**Psmd12 (26S proteasome non-ATPase regulatory subunit 12) in Mus musculus (entries 1 to 226 of 453)**

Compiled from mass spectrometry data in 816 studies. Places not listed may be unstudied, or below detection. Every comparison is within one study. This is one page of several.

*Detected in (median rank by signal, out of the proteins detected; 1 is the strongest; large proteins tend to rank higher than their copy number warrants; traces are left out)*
  monocytic MDSCs; #120 of 1900 (1 study)
  Th2 cells; #280 of 7200 (2 studies, 100 to 460)
  lens fiber cells; #190 of 2300 (1 study)
  embryo head; #360 of 7400 (1 study)
  B16 cells; #320 of 5600 (1 study)
  B16-F10 cells; #400 of 7400 (1 study)
  posterior presomitic mesoderm; #430 of 7400 (1 study)
  LLC cells; #380 of 5500 (1 study)
  somites; #440 of 7500 (1 study)
  anterior presomitic mesoderm; #460 of 7500 (1 study)
  blood progenitor cells; #480 of 8300 (1 study)
  cortical neurons (Mus musculus with West Nile virus); #370 of 4800 (1 study)
  gastruloids; #380 of 5000 (1 study)
  NSC-34 cells; #440 of 6300 (1 study)
  retinal progenitor cells; #380 of 4700 (1 study)
  Th17 cells; #380 of 4600 (2 studies, 340 to 410)
  sperm; #370 of 4200 (3 studies, 310 to 590)
  LM3 cells; #440 of 5800 (1 study)
  N9 microglia; #460 of 6300 (1 study)
  iKras PDAC cells; #420 of 5100 (1 study)
  forebrain excitatory neurons; #430 of 4700 (1 study)
  granulosa cells; #360 of 3200 (1 study)
  spermatogonia; #490 of 5900 (2 studies, 340 to 650)
  nucleus pulposus; #420 of 4300 (1 study)
  lung fibroblasts; #560 of 7100 (1 study)
  cortical projection neurons; #250 of 1400 (1 study)
  head; #510 of 5800 (1 study)
  spinal cord stem cell cultures; #470 of 4900 (1 study)
  rectus femoris muscle; #350 of 2700 (1 study)
  C2C12 cells; #570 of 7200 (1 study)
  embryonic stem cells; #490 of 4900 (26 studies, middle half 400 to 570)
  activated CD4+ T cells; #480 of 4600 (2 studies, 330 to 630)
  embryonic cerebral cortex; #550 of 6200 (2 studies, 310 to 790)
  mini-oocytes; #550 of 6000 (1 study)
  testis; #510 of 5200 (9 studies, middle half 490 to 660)
  thymus; #630 of 7800 (3 studies, 480 to 960)
  pluripotent stem cells; #600 of 7000 (1 study)
  activated B cells; #640 of 7800 (2 studies, 620 to 660)
  NCU10K cells; #430 of 3600 (1 study)
  neuroblastoma tumor; #670 of 8200 (2 studies, 520 to 820)
  thalamus; #710 of 8800 (1 study)
  cortical thymic epithelial cells; #410 of 2900 (1 study)
  activated T cells; #370 of 2300 (1 study)
  CD8+ T cells; #630 of 6500 (15 studies, middle half 450 to 710)
  muscle; #460 of 3500 (3 studies, 450 to 710)
  skin fibroblasts; #580 of 5400 (1 study)
  hematopoietic progenitor cells; #640 of 6600 (1 study)
  neocortex; #560 of 5100 (1 study)
  lens; #440 of 3100 (2 studies, 430 to 450)
  cytotoxic T cells; #660 of 6600 (5 studies, 440 to 1000)
  spinal cord macrophages; #740 of 8400 (1 study)
  round spermatids; #640 of 6100 (2 studies, 580 to 700)
  cortical cultures (Mus musculus with Human alphaherpesvirus 1); #530 of 4100 (1 study)
  calvarial osteoblasts; #580 of 4800 (1 study)
  cortical cultures; #540 of 4200 (1 study)
  cortical astrocytes; #530 of 3900 (2 studies, 470 to 590)
  bEnd.3 cells; #620 of 5300 (2 studies, 570 to 680)
  small cell lung cancer cells; #650 of 5700 (1 study)
  pericytes; #610 of 5000 (1 study)
  spinal cord neural stem cells; #630 of 5400 (1 study)
  cultured microglia; #730 of 7000 (1 study)
  RAW264.7 cells (Mus musculus with Streptococcus suis); #460 of 2800 (1 study)
  primary neurons; #630 of 5000 (2 studies, 620 to 640)
  NIH-3T3 cells; #580 of 4300 (9 studies, middle half 370 to 610)
  primary myoblasts; #640 of 5000 (2 studies, 540 to 740)
  lymph node T cells; #750 of 7000 (1 study)
  neural stem cells; #540 of 3600 (4 studies, 280 to 820)
  fibroblasts; #720 of 6400 (2 studies, 700 to 740)
  MPC3 cells; #460 of 2500 (1 study)
  blood basophils; #560 of 3700 (1 study)
  tenocytes; #720 of 6200 (1 study)
  spleen B cells; #700 of 5900 (2 studies, 630 to 780)
  cortical neurons; #640 of 4900 (9 studies, middle half 550 to 760)
  reticulocytes; #410 of 2000 (1 study)
  CGR8 cells; #720 of 6000 (1 study)
  cancer-associated fibroblasts; #690 of 5500 (1 study)
  forebrain; #810 of 7600 (1 study)
  T-cell blasts; #600 of 4100 (1 study)
  preCFU-E bone marrow progenitors; #620 of 4400 (1 study)
  pre-B cells; #510 of 3000 (2 studies, 390 to 640)
  hepatoma cells; #870 of 8600 (1 study)
  KPK cells; #560 of 3700 (1 study)
  Ba/F3 cells; #660 of 4900 (3 studies, 580 to 690)
  natural killer cells; #640 of 4600 (2 studies, 570 to 700)
  CLU177 cells; #600 of 4100 (1 study)
  left atrium; #690 of 5300 (2 studies, 670 to 710)
  diaphragm; #750 of 6100 (1 study)
  muscle satellite cells; #500 of 2700 (1 study)
  fetal liver HSPCs; #590 of 3800 (1 study)
  Hoxb8 progenitor cells; #680 of 4800 (1 study)
  Hoxb8-FL cells; #500 of 2600 (1 study)
  CD4+ T cells; #800 of 6600 (8 studies, middle half 690 to 950)
  visceral adipose tissue; #920 of 8700 (1 study)
  embryonic fibroblasts; #700 of 4800 (26 studies, middle half 490 to 830)
  preosteoclasts; #750 of 5600 (1 study)
  blastocyst; #650 of 4200 (5 studies, 530 to 760)
  MutuDC cells; #820 of 6400 (1 study)
  thoracic aorta; #900 of 7900 (1 study)
  BV-2 cells; #790 of 6000 (5 studies, 620 to 1500)
  right atrium; #750 of 5500 (2 studies, 750 to 760)
  spleen; #820 of 6300 (12 studies, middle half 580 to 1200)
  ovary; #860 of 6900 (2 studies, 680 to 1000)
  ML-1 cells; #870 of 7000 (1 study)
  tail tendon; #500 of 2300 (1 study)
  hippocampal slice culture; #440 of 1800 (1 study)
  spleen T cells; #610 of 3300 (1 study)
  prefrontal cortex; #790 of 5600 (4 studies, 650 to 1600)
  Hepa 1-6 cells; #820 of 6100 (2 studies, 530 to 1100)
  paw skin; #880 of 6900 (2 studies, 700 to 1100)
  dorsal root ganglion; #950 of 7900 (3 studies, 940 to 1100)
  reprogrammed hepatocytes; #670 of 3800 (1 study)
  activated splenocytes; #770 of 5000 (1 study)
  preMegE bone marrow progenitors; #710 of 4200 (1 study)
  bone marrow pro/pre-B cells; #710 of 4200 (1 study)
  Pfa1 cells; #700 of 4100 (1 study)
  pancreatic cancer organoids; #790 of 5100 (1 study)
  hepatocellular carcinoma tumor; #370 of 1100 (1 study)
  cardiac endothelial cells; #510 of 2100 (1 study)
  RAW264.7 cells; #790 of 5100 (4 studies, 660 to 880)
  midbrain; #790 of 5100 (1 study)
  Hoxb8-derived macrophages; #800 of 5100 (2 studies, 640 to 950)
  lymph node fibroblastic reticular cells; #580 of 2800 (1 study)
  microglia; #840 of 5600 (10 studies, middle half 750 to 1100)
  AML cells; #840 of 5600 (1 study)
  IMG microglial cells; #990 of 7700 (2 studies, 850 to 1100)
  E0771 cells; #870 of 6000 (1 study)
  pancreas; #790 of 4800 (4 studies, 450 to 890)
  spermatocytes; #940 of 7000 (1 study)
  osteoclasts; #660 of 3400 (1 study)
  kidney medullary cells; #740 of 4200 (1 study)
  lung adenocarcinoma cells; #840 of 5500 (1 study)
  neural progenitor cells; #550 of 2400 (3 studies, 460 to 840)
  soleus muscle; #770 of 4500 (6 studies, 370 to 1200)
  AML12 cells; #730 of 4100 (3 studies, 600 to 1300)
  plantaris muscle; #200 of 300 (1 study)
  T cells; #820 of 5100 (4 studies, 540 to 880)
  MH22a cells; #920 of 6300 (1 study)
  MEF cells; #840 of 5100 (1 study)
  immortalized macrophages; #690 of 3400 (2 studies, 500 to 880)
  Pfa1 embryonic fibroblasts; #520 of 1900 (1 study)
  Y1 cells; #690 of 3400 (1 study)
  J774A.1 cells; #920 of 5900 (1 study)
  lung tumor; #840 of 5000 (2 studies, 760 to 930)
  leukemia stem cells; #930 of 6100 (2 studies, 660 to 1200)
  submandibular gland; #750 of 3900 (1 study)
  mixed forebrain culture; #700 of 3300 (1 study)
  back skin; #730 of 3600 (1 study)
  podocytes; #900 of 5500 (2 studies, 770 to 1000)
  muscle stem cells; #930 of 5900 (2 studies, 910 to 950)
  pancreatic islets; #920 of 5700 (6 studies, 530 to 1500)
  naive CD8+ T cells; #840 of 4700 (2 studies, 760 to 920)
  lung neutrophils; #770 of 4000 (2 studies, 580 to 970)
  C2C12 myotubes; #750 of 3700 (4 studies, 640 to 1300)
  nucleus accumbens; #910 of 5400 (1 study)
  C2C12 myoblasts; #510 of 1700 (1 study)
  Hoxb8-derived neutrophils; #780 of 3900 (1 study)
  lung tumor-derived cells; #530 of 1800 (1 study)
  Neuro-2a cells; #910 of 5200 (4 studies, 620 to 1600)
  B cells; #990 of 6000 (3 studies, 750 to 1000)
  bone marrow; #850 of 4400 (4 studies, 720 to 1300)
  glomeruli; #1300 of 9700 (1 study)
  intestinal organoids; #870 of 4600 (3 studies, 750 to 980)
  pancreatic cancer cells; #1100 of 7100 (1 study)
  neural retina; #1000 of 6200 (2 studies, 720 to 1300)
  oocytes and preimplantation embryos; #660 of 2600 (1 study)
  sublingual gland; #800 of 3900 (1 study)
  peritoneal mast cells; #890 of 4700 (1 study)
  distal colon; #1000 of 6000 (1 study)
  cortico-hippocampal neurons; #810 of 3800 (1 study)
  γδT17 cells; #1000 of 6100 (1 study)
  naive CD4+ T cells; #780 of 3500 (4 studies, 540 to 1000)
  epididymal white adipose tissue; #990 of 5500 (4 studies, 470 to 2000)
  right ventricle; #940 of 4900 (3 studies, 810 to 1200)
  peritoneal exudate cells; #920 of 4700 (1 study)
  embryo; #990 of 5400 (2 studies, 480 to 1500)
  proximal colon; #1000 of 5900 (1 study)
  tendon; #820 of 3600 (1 study)
  olfactory bulb; #830 of 3600 (3 studies, 810 to 1600)
  cardiac outflow tract; #1100 of 6200 (1 study)
  heart left ventricle; #820 of 3500 (6 studies, 520 to 1100)
  KP-1 cells; #840 of 3600 (1 study)
  skeletal muscle; #800 of 3300 (15 studies, middle half 650 to 1100)
  liver; #960 of 4600 (92 studies, middle half 800 to 1200)
  mIMCD-3 cells; #1000 of 5100 (2 studies, 950 to 1000)
  gonadal adipose tissue; #1100 of 6400 (1 study)
  striatum; #1000 of 5400 (8 studies, middle half 890 to 1300)
  hippocampal neurons; #1200 of 7300 (2 studies)
  germinal vesicle oocytes; #870 of 3800 (2 studies, 720 to 1000)
  bone marrow inflammatory monocytes; #1200 of 6700 (1 study)
  liver endothelial cells; #910 of 4100 (1 study)
  bone marrow-derived macrophages; #850 of 3600 (13 studies, middle half 600 to 1000)
  abscess interface (Mus musculus with Staphylococcus aureus); #670 of 2200 (1 study)
  alveolar macrophages; #910 of 4000 (1 study)
  tibialis anterior muscle; #640 of 2000 (3 studies, 600 to 840)
  MII oocytes; #1100 of 5200 (3 studies, 1000 to 2200)
  colon; #870 of 3400 (11 studies, middle half 840 to 1000)
  bone marrow monocytes; #950 of 4100 (1 study)
  stomach; #1300 of 7700 (3 studies, 1200 to 1700)
  Paneth cells; #1000 of 4600 (1 study)
  adipose tissue; #1200 of 6500 (1 study)
  gonadal white adipocytes; #1300 of 7600 (1 study)
  corpus callosum; #1100 of 5100 (2 studies, 970 to 1200)
  alveolar type 2 cells; #920 of 3700 (1 study)
  blood plasma; #740 of 2400 (1 study)
  muscle-tendon junction; #880 of 3400 (1 study)
  jejunum; #1100 of 5400 (3 studies, 1000 to 2200)
  3T3-L1 adipocytes; #830 of 3000 (1 study)
  blood myeloid cells; #1200 of 6000 (1 study)
  cerebral cortex; #1000 of 4500 (15 studies, middle half 810 to 1300)
  pulmonary artery smooth muscle cells; #730 of 2200 (1 study)
  quadriceps muscle; #870 of 3100 (3 studies, 680 to 1200)
  large intestine; #1300 of 7300 (1 study)
  TtT/GF cells; #700 of 2000 (1 study)
  kidney glomerulus; #1500 of 8800 (1 study)
  peritoneal macrophages; #1300 of 6800 (1 study)
  sciatic nerve; #1200 of 5500 (6 studies, 430 to 2000)
  cortical GFP-negative cells; #1000 of 3900 (2 studies, 740 to 1300)
  glomerular endothelial cells; #1000 of 4000 (1 study)
  prostate; #880 of 3100 (2 studies, 840 to 930)
  small intestine epithelium; #1000 of 4200 (2 studies, 880 to 1200)
  hepatocytes; #1100 of 4900 (4 studies, 490 to 1900)
  cortex; #950 of 3400 (4 studies, 370 to 1200)
  peripheral nerve; #890 of 2900 (1 study)
  gastric epithelial cells; #1100 of 4400 (1 study)
  BMA3.1A7 cells; #1200 of 5500 (1 study)
  retina; #920 of 3100 (13 studies, middle half 800 to 1200)